**I79_020002 – 60S ribosomal protein L19 in Cricetulus griseus**

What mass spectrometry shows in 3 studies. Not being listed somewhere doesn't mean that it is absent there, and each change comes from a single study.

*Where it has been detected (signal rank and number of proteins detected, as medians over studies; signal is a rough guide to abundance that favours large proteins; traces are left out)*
* CHO-K1GS cells	rank 680 of 4700 (1 study)
* CHO-K1 cells	rank 1400 of 5500 (1 study)

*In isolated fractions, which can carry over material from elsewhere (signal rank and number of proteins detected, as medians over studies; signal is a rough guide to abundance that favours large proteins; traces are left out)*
* CHO cells, subcellular fractions pooled	rank 430 of 4600 (1 study)